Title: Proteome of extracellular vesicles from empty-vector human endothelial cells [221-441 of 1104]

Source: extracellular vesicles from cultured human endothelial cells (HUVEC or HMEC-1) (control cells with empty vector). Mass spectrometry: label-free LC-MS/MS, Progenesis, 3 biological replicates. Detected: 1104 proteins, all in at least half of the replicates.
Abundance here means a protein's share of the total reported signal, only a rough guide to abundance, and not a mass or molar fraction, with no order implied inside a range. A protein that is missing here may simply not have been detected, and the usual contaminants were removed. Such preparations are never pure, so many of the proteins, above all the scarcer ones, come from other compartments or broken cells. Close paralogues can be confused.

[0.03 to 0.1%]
ACTN4/SPTBN4 (Alpha-actinin-4) [O43707]
ACTR1A/ACTR1B (Alpha-centractin) [P61163]
ACTR2 (Actin-related protein 2) [P61160]
ADAM9 (Disintegrin and metalloproteinase domain-containing protein 9) [Q13443]
AEBP1 (Adipocyte enhancer-binding protein 1) [Q8IUX7]
AIMP2 (Aminoacyl tRNA synthase complex-interacting multifunctional protein 2) [Q13155]
ALCAM (CD166 antigen) [Q13740]
ALDH1A1/ALDH2 (Aldehyde dehydrogenase 1A1) [P00352]
ANXA3 (Annexin A3) [P12429]
ANXA4 (Annexin A4) [P09525]
AP2B1 (AP-2 complex subunit beta) [P63010]
APP (Amyloid-beta precursor protein) [P05067]
ARL6IP1 (ADP-ribosylation factor-like protein 6-interacting protein 1) [Q15041]
ARPC2 (Actin-related protein 2/3 complex subunit 2) [O15144]
ARPC4 (Actin-related protein 2/3 complex subunit 4) [P59998]
ATP1B3 (Sodium/potassium-transporting ATPase subunit beta-3) [P54709]
BANF1 (Barrier-to-autointegration factor) [O75531]
BTF3 (Transcription factor BTF3) [P20290]
CALR (Calreticulin) [P27797]
CAP1/CAP2 (Adenylyl cyclase-associated protein 1) [Q01518]
CAPNS1/CAPNS2 (Calpain small subunit 1) [P04632]
CAPZA1 (F-actin-capping protein subunit alpha-1) [P52907]
CAPZB (F-actin-capping protein subunit beta) [P47756]
CAVIN1 (Caveolae-associated protein 1) [Q6NZI2]
CCT6A (T-complex protein 1 subunit zeta) [P40227]
CD151 (CD151 antigen) [P48509]
CD63 (CD63 antigen) [P08962]
CDC42 (Cell division control protein 42 homolog) [P60953]
CDH13 (Cadherin-13) [P55290]
CEP55 (Centrosomal protein of 55 kDa) [Q53EZ4]
CHMP5 (Charged multivesicular body protein 5) [Q9NZZ3]
CLIC4/CLIC2 (Chloride intracellular channel protein 4) [Q9Y696]
COL4A2 (Collagen alpha-2(IV) chain) [P08572]
COPA (Coatomer subunit alpha) [P53621]
COPS8 (COP9 signalosome complex subunit 8) [Q99627]
CPNE2 (Copine-2) [Q96FN4]
CPNE3/CPNE6 (Copine-3) [O75131]
CTNNA1/CTNNA3 (Catenin alpha-1) [P35221]
DARS1 (Aspartate--tRNA ligase, cytoplasmic) [P14868]
DDB1 (DNA damage-binding protein 1) [Q16531]
DHX9 (ATP-dependent RNA helicase A) [Q08211]
DNAJA1 (DnaJ homolog subfamily A member 1) [P31689]
DNAJA2 (DnaJ homolog subfamily A member 2) [O60884]
DSP (Desmoplakin) [P15924]
DYNC1H1 (Cytoplasmic dynein 1 heavy chain 1) [Q14204]
DYNLL1/DYNLL2 (Dynein light chain 1, cytoplasmic) [P63167]
EEF1E1 (Eukaryotic translation elongation factor 1 epsilon-1) [O43324]
EEF1G (Elongation factor 1-gamma) [P26641]
EHD2 (EH domain-containing protein 2) [Q9NZN4]
EIF3A (Eukaryotic translation initiation factor 3 subunit A) [Q14152]
EIF3E (Eukaryotic translation initiation factor 3 subunit E) [P60228]
EIF3F (Eukaryotic translation initiation factor 3 subunit F) [O00303]
EIF3H (Eukaryotic translation initiation factor 3 subunit H) [O15372]
EIF3K (Eukaryotic translation initiation factor 3 subunit K) [Q9UBQ5]
EIF3L (Eukaryotic translation initiation factor 3 subunit L) [Q9Y262]
EIF3M (Eukaryotic translation initiation factor 3 subunit M) [Q7L2H7]
EIF4A1 (Eukaryotic initiation factor 4A-I) [P60842]
ENG (Endoglin) [P17813]
EPHA2 (Ephrin type-A receptor 2) [P29317]
EPRS1 (Bifunctional glutamate/proline--tRNA ligase) [P07814]
ESAM (Endothelial cell-selective adhesion molecule) [Q96AP7]
EVA1B (Protein eva-1 homolog B) [Q9NVM1]
F11R (Junctional adhesion molecule A) [Q9Y624]
FAU (Ubiquitin-like FUBI-ribosomal protein eS30 fusion protein) [P62861]
FLNA (Filamin-A) [P21333]
FLOT1 (Flotillin-1) [O75955]
FLT1 (Vascular endothelial growth factor receptor 1) [P17948]
GANAB (Neutral alpha-glucosidase AB) [Q14697]
GDI2/GDI1 (Rab GDP dissociation inhibitor beta) [P50395]
GJA1 (Gap junction alpha-1 protein) [P17302]
GLIPR2 (Golgi-associated plant pathogenesis-related protein 1) [Q9H4G4]
GNB1/GNB3 (Guanine nucleotide-binding protein G(I)/G(S)/G(T) subunit beta-1) [P62873]
GNB2 (Guanine nucleotide-binding protein G(I)/G(S)/G(T) subunit beta-2) [P62879]
GPI (Glucose-6-phosphate isomerase) [P06744]
GSN (Gelsolin) [P06396]
GSTP1 (Glutathione S-transferase P) [P09211]
H2AC18 (Histone H2A type 2-A) [Q6FI13]
HLA-A (HLA class I histocompatibility antigen, A alpha chain) [P04439]
HNRNPF (Heterogeneous nuclear ribonucleoprotein F) [P52597]
HSPA1A/HSPA7 (Heat shock 70 kDa protein 1A) [P0DMV8]
ICAM2 (Intercellular adhesion molecule 2) [P13598]
ILF2 (Interleukin enhancer-binding factor 2) [Q12905]
ITGA2 (Integrin alpha-2) [P17301]
ITGAV (Integrin alpha-V) [P06756]
JUP (Junction plakoglobin) [P14923]
KPNB1 (Importin subunit beta-1) [Q14974]
LDHA/LDHC (L-lactate dehydrogenase A chain) [P00338]
LGALS1 (Galectin-1) [P09382]
MARCKS (Myristoylated alanine-rich C-kinase substrate) [P29966]
MIF (Macrophage migration inhibitory factor) [P14174]
MMP1 (Interstitial collagenase) [P03956]
MYL6/MYL1/MYL6B (Myosin light polypeptide 6) [P60660]
NACA/NACA4P (Nascent polypeptide-associated complex subunit alpha, muscle-specific form) [E9PAV3]
NCL (Nucleolin) [P19338]
NDRG1 (Protein NDRG1) [Q92597]
NME1 (Nucleoside diphosphate kinase A) [P15531]
NRAS/HRAS/KRAS (GTPase NRas) [P01111]
NRP1 (Neuropilin-1) [O14786]
PAICS (Bifunctional phosphoribosylaminoimidazole carboxylase/phosphoribosylaminoimidazole succinocarboxamide synthetase) [P22234]
PEF1 (Peflin) [Q9UBV8]
PFKP (ATP-dependent 6-phosphofructokinase, platelet type) [Q01813]
PGAM1/PGAM2/PGAM4 (Phosphoglycerate mutase 1) [P18669]
PGK1/PGK2 (Phosphoglycerate kinase 1) [P00558]
PLAU (Urokinase-type plasminogen activator) [P00749]
PLOD1 (Procollagen-lysine,2-oxoglutarate 5-dioxygenase 1) [Q02809]
PPP2CA/PPP2CB/PPP4C (Serine/threonine-protein phosphatase 2A catalytic subunit alpha isoform) [P67775]
PRDX1 (Peroxiredoxin-1) [Q06830]
PRMT1 (Protein arginine N-methyltransferase 1) [Q99873]
PRMT5 (Protein arginine N-methyltransferase 5) [O14744]
PRPF19 (Pre-mRNA-processing factor 19) [Q9UMS4]
PRSS23 (Serine protease 23) [O95084]
PSAP (Prosaposin) [P07602]
PSMB10 (Proteasome subunit beta type-10) [P40306]
PSMB8 (Proteasome subunit beta type-8) [P28062]
PSMB9 (Proteasome subunit beta type-9) [P28065]
PSMC2 (26S proteasome regulatory subunit 7) [P35998]
PSMC3 (26S proteasome regulatory subunit 6A) [P17980]
PSMC4 (26S proteasome regulatory subunit 6B) [P43686]
PSMC5/AFG2A (26S proteasome regulatory subunit 8) [P62195]
PSMD11 (26S proteasome non-ATPase regulatory subunit 11) [O00231]
PSMD13 (26S proteasome non-ATPase regulatory subunit 13) [Q9UNM6]
PSMD2 (26S proteasome non-ATPase regulatory subunit 2) [Q13200]
PSMD3 (26S proteasome non-ATPase regulatory subunit 3) [O43242]
PSMD6 (26S proteasome non-ATPase regulatory subunit 6) [Q15008]
PSMD7 (26S proteasome non-ATPase regulatory subunit 7) [P51665]
PSMD8 (26S proteasome non-ATPase regulatory subunit 8) [P48556]
PTTG1IP (Pituitary tumor-transforming gene 1 protein-interacting protein) [P53801]
QSOX1 (Sulfhydryl oxidase 1) [O00391]
RAB11B/RAB11A (Ras-related protein Rab-11B) [Q15907]
RAB1B/RAB1C/RAB15/… (Ras-related protein Rab-1B) [Q9H0U4]
RAB2A (Ras-related protein Rab-2A) [P61019]
RALA (Ras-related protein Ral-A) [P11233]
RAP2B (Ras-related protein Rap-2b) [P61225]
RBM3 (RNA-binding protein 3) [P98179]
RDX (Radixin) [P35241]
RHOC (Rho-related GTP-binding protein RhoC) [P08134]
RPL23 (Large ribosomal subunit protein uL14) [P62829]
RPL26L1 (Ribosomal protein uL24-like) [Q9UNX3]
RPL29 (Large ribosomal subunit protein eL29) [P47914]
RPL34 (Large ribosomal subunit protein eL34) [P49207]
RPS28 (Small ribosomal subunit protein eS28) [P62857]
RRAS (Ras-related protein R-Ras) [P10301]
RUVBL1 (RuvB-like 1) [Q9Y265]
S100A11 (Protein S100-A11) [P31949]
S100A16 (Protein S100-A16) [Q96FQ6]
SEPTIN2 (Septin-2) [Q15019]
SERPINE2 (Glia-derived nexin) [P07093]
SF3B3 (Splicing factor 3B subunit 3) [Q15393]
SH3GL1/SH3GL2 (Endophilin-A2) [Q99961]
SLC1A5 (Neutral amino acid transporter B(0)) [Q15758]
SLC3A2 (Amino acid transporter heavy chain SLC3A2) [P08195]
SLC44A2 (Choline transporter-like protein 2) [Q8IWA5]
SNRPB (Small nuclear ribonucleoprotein-associated proteins B and B') [P14678]
SNRPD1 (Small nuclear ribonucleoprotein Sm D1) [P62314]
SNRPD2 (Small nuclear ribonucleoprotein Sm D2) [P62316]
SNRPD3 (Small nuclear ribonucleoprotein Sm D3) [P62318]
SNRPGP15 (Putative small nuclear ribonucleoprotein G-like protein 15) [A8MWD9]
SPTAN1 (Spectrin alpha chain, non-erythrocytic 1) [Q13813]
SRGN (Serglycin) [P10124]
SRI (Sorcin) [P30626]
SSBP1 (Single-stranded DNA-binding protein, mitochondrial) [Q04837]
TFPI (Tissue factor pathway inhibitor) [P10646]
TKT (Transketolase) [P29401]
TLN1/TLN2 (Talin-1) [Q9Y490]
TSG101 (Tumor susceptibility gene 101 protein) [Q99816]
TSPAN5 (Tetraspanin-5) [P62079]
TTYH3 (Protein tweety homolog 3) [Q9C0H2]
TUBB3 (Tubulin beta-3 chain) [Q13509]
UBA1 (Ubiquitin-like modifier-activating enzyme 1) [P22314]
VAMP3/VAMP2 (Vesicle-associated membrane protein 3) [Q15836]
VAMP5 (Vesicle-associated membrane protein 5) [O95183]
VCL (Vinculin) [P18206]
VPS28 (Vacuolar protein sorting-associated protein 28 homolog) [Q9UK41]
VPS37C (Vacuolar protein sorting-associated protein 37C) [A5D8V6]
VWF (von Willebrand factor) [P04275]
WDR1 (WD repeat-containing protein 1) [O75083]
XPO1 (Exportin-1) [O14980]
XRCC5 (X-ray repair cross-complementing protein 5) [P13010]
XRCC6 (X-ray repair cross-complementing protein 6) [P12956]
YWHAE (14-3-3 protein epsilon) [P62258]
YWHAZ (14-3-3 protein zeta/delta) [P63104]

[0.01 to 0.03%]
ACAT2 (Acetyl-CoA acetyltransferase, cytosolic) [Q9BWD1]
ACTN1 (Alpha-actinin-1) [P12814]
AHNAK (Neuroblast differentiation-associated protein AHNAK) [Q09666]
AP2A1 (AP-2 complex subunit alpha-1) [O95782]
ATP1B1 (Sodium/potassium-transporting ATPase subunit beta-1) [P05026]
BGN (Biglycan) [P21810]
BLMH (Bleomycin hydrolase) [Q13867]
BST1 (ADP-ribosyl cyclase/cyclic ADP-ribose hydrolase 2) [Q10588]
CAPN2 (Calpain-2 catalytic subunit) [P17655]
CD44 (CD44 antigen) [P16070]
CD82 (CD82 antigen) [P27701]
COL5A2 (Collagen alpha-2(V) chain) [P05997]
COPB2 (Coatomer subunit beta') [P35606]
COPE (Coatomer subunit epsilon) [O14579]
EIF3C/EIF3CL (Eukaryotic translation initiation factor 3 subunit C) [Q99613]
FBN2/FBN3 (Fibrillin-2) [P35556]
FLNB (Filamin-B) [O75369]
FSCN1 (Fascin) [Q16658]
GGT5 (Glutathione hydrolase 5 proenzyme) [P36269]
HHIP (Hedgehog-interacting protein) [Q96QV1]
HNRNPC/HNRNPCL2/RALYL (Heterogeneous nuclear ribonucleoproteins C1/C2) [P07910]
ITGB5 (Integrin beta-5) [P18084]
LDHB (L-lactate dehydrogenase B chain) [P07195]
MTHFD1 (C-1-tetrahydrofolate synthase, cytoplasmic) [P11586]
MVB12A (Multivesicular body subunit 12A) [Q96EY5]
NAPA/NAPB (Alpha-soluble NSF attachment protein) [P54920]
NCKAP1/NCKAP1L (Nck-associated protein 1) [Q9Y2A7]
NCSTN (Nicastrin) [Q92542]
PCNA (Proliferating cell nuclear antigen) [P12004]
PSMC1 (26S proteasome regulatory subunit 4) [P62191]
RAC1/RAC3 (Ras-related C3 botulinum toxin substrate 1) [P63000]
RPL26/RALGAPA2 (Large ribosomal subunit protein uL24) [P61254]
RPL28 (Large ribosomal subunit protein eL28) [P46779]
SARS1 (Serine--tRNA ligase, cytoplasmic) [P49591]
SLC29A1 (Equilibrative nucleoside transporter 1) [Q99808]
THBD (Thrombomodulin) [P07204]
TIMP2 (Metalloproteinase inhibitor 2) [P16035]
TUBA1C (Tubulin alpha-1C chain) [Q9BQE3]
VPS37B (Vacuolar protein sorting-associated protein 37B) [Q9H9H4]
YWHAB (14-3-3 protein beta/alpha) [P31946]